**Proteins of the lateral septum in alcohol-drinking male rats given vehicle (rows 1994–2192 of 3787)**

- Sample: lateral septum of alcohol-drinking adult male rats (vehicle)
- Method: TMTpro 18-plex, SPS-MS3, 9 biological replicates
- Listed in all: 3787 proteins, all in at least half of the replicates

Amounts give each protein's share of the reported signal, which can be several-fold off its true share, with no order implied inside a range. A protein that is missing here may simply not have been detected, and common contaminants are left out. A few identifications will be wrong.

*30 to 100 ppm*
- Abca5
- Abhd14b
- Acadsb
- Acot2
- Acox1
- Acy3
- Adcy3
- Adcy8
- Adra2a
- Aif1
- Akap2
- Akt2
- Alpl
- Ankrd34a
- Anpep
- Anxa1
- Aoc3
- Arhgef11
- Aspa
- Atg5
- Atp5mf
- Bckdha
- Becn1
- Bgn
- Bin2
- C9orf72
- Cacng2
- Ccdc127
- Ccdc43
- Ccdc90b
- Ccdc91
- Cdc42ep1
- Cdk16
- Cdkn2aip
- Cfap36
- Chd5
- Chrm1
- Cirbp
- Clcn4
- Clvs2
- Clybl
- Cnot10
- Cntn6
- Commd3
- Coq5
- Coq8a
- Coq8b
- Cpne9
- Crp
- Cryab
- Cryz
- Csad
- Csnk1d
- Cth
- Cyp7b1
- Dbh
- Ddx21
- Des
- Dgki
- Dhrs7b
- Ecel1
- Egln1
- Eif2b2
- Elp6
- Emc8
- Fah
- Faim
- Fbxo3
- Fetub
- Fhit
- Fis1
- Fntb
- Fxn
- Gabrb1
- Gclm
- Gcsh
- Glrx2
- Grb10
- Grin2a
- Gtf2f2
- Gyg1
- Hibadh
- Hmgn2
- Hnmt
- Hras
- Hsd11b1
- Hsd17b8
- Insr
- Ip6k1
- Itga1
- Itm2c
- Kcnj10
- Kras
- Lamp5
- Lin7a
- Lrrfip1
- Lrrfip2
- Lypla1
- Man2c1
- Map2k7
- Mapk10
- Mapkap1
- Mfge8
- Mfn1
- Mlst8
- Mob4
- Mrps15
- Msi1
- Mt-cyb
- Mt2
- Nasp
- Ncln
- Ndufaf3
- Ndufaf6
- Necap2
- Nf2
- Nherf2
- Nlgn2
- Nop58
- Nptx2
- Nrgn
- Nsdhl
- Numb
- Nup153
- Nup62
- Nup98
- Oplah
- Osgep
- Pafah1b2
- Pak5
- Pars2
- Pcsk1
- Pdlim1
- Pdlim4
- Phlpp1
- Pip4k2b
- Pip4k2c
- Pkn1
- Pla2g6
- Plbd2
- Pld1
- Plppr3
- Pnpo
- Ppp1r14a
- Psmf1
- Ptpmt1
- Ptpre
- Pxn
- Q5U2Q3 – Ester hydrolase C11orf54 homolog
- Rab26
- Rab8a
- Rap1a
- Rap1b
- Rbm8a
- Retsat
- Rexo2
- Rimbp2
- Rnase4
- Rpl11
- Rps21
- Sarnp
- Sart1
- Scg2
- Scrg1
- Serpina3k
- Slc17a6
- Slc25a51
- Slc33a1
- Slc9a1
- Snap29
- Snapin
- Spast
- Spryd7
- Stim1
- Strbp
- Svop
- Sytl5
- Taco1
- Tbrg4
- Tm9sf2
- Tmed7
- Tmem106b
- Tmem109
- Tmem43
- Tmod1
- Tmpo
- Tomm20
- Trappc3
- Trpc4
- Ube2d3
- Ubtf
- Ubxn1
- Ufd1
- Ufsp2
- Usp4
- Vars2
- Vwa5a
- Wdr91
- Wls